## Mouse aorta proteome after four weeks of angiotensin II infusion

Angiotensin II, delivered continuously by osmotic minipump, raises blood pressure and is a standard way to provoke aortic remodelling and aneurysm in mice. Tamoxifen-treated Cre-negative Srf-floxed mice, which are genetically normal controls, received angiotensin II for four weeks. Their whole aortas were compared with those of untreated mice of the same genotype.

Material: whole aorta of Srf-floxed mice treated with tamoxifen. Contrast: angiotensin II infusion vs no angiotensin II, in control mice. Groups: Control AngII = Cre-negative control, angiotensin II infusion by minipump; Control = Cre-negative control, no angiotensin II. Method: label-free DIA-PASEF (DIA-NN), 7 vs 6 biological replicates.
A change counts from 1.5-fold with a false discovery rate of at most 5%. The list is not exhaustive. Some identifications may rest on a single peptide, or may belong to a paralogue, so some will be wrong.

Of 4467 proteins tested, 56 were higher and 26 lower in “Control AngII” than in “Control”.

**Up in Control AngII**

| Gene name | Name | Factor | Same direction in |
| --- | --- | --- | --- |
| Tnc | Tenascin | 5.1-fold | 7/7 |
| Serpine1 | Plasminogen activator inhibitor 1 | 3.8-fold | 7/7 |
| Lgals3 | Galectin-3 | 2.8-fold | 7/7 |
| C1s1 | Complement C1s-1 subcomponent | 2.6-fold | 7/7 |
| Plod2 | Procollagen-lysine,2-oxoglutarate 5-dioxygenase 2 | 2.6-fold | 7/7 |
| Ccn2 | CCN family member 2 | 2.5-fold | 7/7 |
| Cep72 | Centrosomal protein of 72 kDa | 2.5-fold | 4/4 |
| Comp | Cartilage oligomeric matrix protein | 2.4-fold | 7/7 |
| Cd5l | CD5 antigen-like | 2.3-fold | 7/7 |
| Ighv6-3 | Immunoglobulin heavy variable 6-3 | 2.3-fold | 7/7 |
| Mmp2 | 72 kDa type IV collagenase | 2.2-fold | 7/7 |
| Thbs1 | Thrombospondin-1 | 2.2-fold | 7/7 |
| Fn1 | Fibronectin | 2.1-fold | 7/7 |
| Fcn1 | Ficolin-1 | 2.1-fold | 5/5 |
| Hmox1 | Heme oxygenase 1 | 2.1-fold | 7/7 |
| Cfp | Properdin | 2-fold | 7/7 |
| Col15a1 | Collagen alpha-1(XV) chain | 2-fold | 7/7 |
| Ppic | Peptidyl-prolyl cis-trans isomerase C | 2-fold | 7/7 |
| Sparc | SPARC | 2-fold | 7/7 |
| Flnc | Filamin-C | 2-fold | 7/7 |
| Bmp1 | Bone morphogenetic protein 1 | 2-fold | 7/7 |
| Tpm4 | Tropomyosin alpha-4 chain | 1.9-fold | 7/7 |
| Pum3 | Pumilio homolog 3 | 1.9-fold | 6/6 |
| Htra1 | Serine protease HTRA1 | 1.9-fold | 7/7 |
| Cryab | Alpha-crystallin B chain | 1.9-fold | 7/7 |
| Cyp1b1 | Cytochrome P450 1B1 | 1.9-fold | 7/7 |
| Ltbp2 | Latent-transforming growth factor beta-binding protein 2 | 1.9-fold | 7/7 |
| Itga5 | Integrin alpha-5 | 1.8-fold | 7/7 |
| Tgfb2 | Transforming growth factor beta-2 proprotein | 1.8-fold | 7/7 |
| Sulf1 | Extracellular sulfatase Sulf-1 | 1.8-fold | 7/7 |
| Col3a1 | Collagen alpha-1(III) chain | 1.8-fold | 7/7 |
| Lgmn | Legumain | 1.7-fold | 7/7 |
| Col5a2 | Collagen alpha-2(V) chain | 1.7-fold | 6/7 |
| Ckap4 | Cytoskeleton-associated protein 4 | 1.7-fold | 7/7 |
| Rnase4 | Ribonuclease 4 | 1.7-fold | 7/7 |
| Thy1 | Thy-1 membrane glycoprotein | 1.7-fold | 7/7 |
| Smoc2 | SPARC-related modular calcium-binding protein 2 | 1.7-fold | 6/7 |
| Cd44 | CD44 antigen | 1.7-fold | 7/7 |
| Ccn3 | CCN family member 3 | 1.6-fold | 7/7 |
| Slit3 | Slit homolog 3 protein | 1.6-fold | 7/7 |
| Myh9 | Myosin-9 | 1.6-fold | 7/7 |
| Cd109 | CD109 antigen | 1.6-fold | 7/7 |
| Pycr1 | Pyrroline-5-carboxylate reductase 1, mitochondrial | 1.6-fold | 7/7 |
| Crtap | Cartilage-associated protein | 1.6-fold | 7/7 |
| Rcn3 | Reticulocalbin-3 | 1.6-fold | 7/7 |
| Htra3 | Serine protease HTRA3 | 1.6-fold | 7/7 |
| Lsm12 | Protein LSM12 | 1.6-fold | 7/7 |
| Fbln2 | Fibulin-2 | 1.6-fold | 7/7 |
| P3h3 | Prolyl 3-hydroxylase 3 | 1.6-fold | 7/7 |
| Hspb7 | Heat shock protein beta-7 | 1.5-fold | 7/7 |
| Actn4 | Alpha-actinin-4 | 1.5-fold | 7/7 |
| Spg21 | Maspardin | 1.5-fold | 5/5 |
| Lrrc59 | Leucine-rich repeat-containing protein 59 | 1.5-fold | 7/7 |
| Lox | Protein-lysine 6-oxidase | 1.5-fold | 6/7 |
| Ier3ip1 | Immediate early response 3-interacting protein 1 | 1.5-fold | 7/7 |

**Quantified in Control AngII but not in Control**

| Gene name | Protein name | Replicates detected |
| --- | --- | --- |
| Gusb | Beta-glucuronidase | 6/7 |

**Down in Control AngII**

| Symbol | Protein | Factor | Same direction in |
| --- | --- | --- | --- |
| Adh1 | Alcohol dehydrogenase 1 | 2-fold | 7/7 |
| Tppp3 | Tubulin polymerization-promoting protein family member 3 | 2-fold | 7/7 |
| Olfml2a | Olfactomedin-like protein 2A | 2-fold | 5/5 |
| Stum | Isoform of Q0VBF8, Protein stum homolog | 1.9-fold | 7/7 |
| Adh7 | All-trans-retinol dehydrogenase [NAD(+)] ADH7 | 1.9-fold | 7/7 |
| Phkb | Phosphorylase b kinase regulatory subunit beta | 1.9-fold | 5/5 |
| Lrrc17 | Leucine-rich repeat-containing protein 17 | 1.9-fold | 7/7 |
| Stbd1 | Starch-binding domain-containing protein 1 | 1.8-fold | 7/7 |
| Gstm3 | Glutathione S-transferase Mu 3 | 1.8-fold | 7/7 |
| Aldh3a1 | Aldehyde dehydrogenase, dimeric NADP-preferring | 1.8-fold | 7/7 |
| Gstm1 | Glutathione S-transferase Mu 1 | 1.8-fold | 7/7 |
| Gsta4 | Glutathione S-transferase A4 | 1.7-fold | 7/7 |
| C1qtnf12 | Adipolin | 1.7-fold | 7/7 |
| Vit | Vitrin | 1.7-fold | 7/7 |
| Gucy1a1 | Guanylate cyclase soluble subunit alpha-1 | 1.7-fold | 7/7 |
| Atp1b2 | Sodium/potassium-transporting ATPase subunit beta-2 | 1.6-fold | 7/7 |
| Tgfbr3 | Transforming growth factor beta receptor type 3 | 1.6-fold | 6/6 |
| Entpd2 | Ectonucleoside triphosphate diphosphohydrolase 2 | 1.6-fold | 7/7 |
| Meis2/Meis1 | Homeobox protein Meis2 | 1.6-fold | 7/7 |
| Abhd14b | Isoform of Q8VCR7, Protein ABHD14B | 1.6-fold | 7/7 |
| Ldhb | L-lactate dehydrogenase B chain | 1.6-fold | 7/7 |
| Mecp2 | Methyl-CpG-binding protein 2 | 1.5-fold | 7/7 |
| Sntb1 | Beta-1-syntrophin | 1.5-fold | 7/7 |
| 4930523C07Rik | RIKEN cDNA 4930523C07 gene | 1.5-fold | 6/6 |
| Zc3h13 | Zinc finger CCCH domain-containing protein 13 | 1.5-fold | 4/4 |
| Gucy1b1 | Guanylate cyclase soluble subunit beta-1 | 1.5-fold | 7/7 |

Increases concentrate on matrix and injury-response proteins: tenascin, plasminogen activator inhibitor 1, thrombospondin-1, fibronectin, CCN2, Mmp2, Comp and heme oxygenase 1. Complement and immune proteins such as C1s, properdin, ficolin-1 and CD5L also rise, possibly from inflammatory infiltration or plasma. Both subunits of soluble guanylate cyclase and several glutathione S-transferases decrease.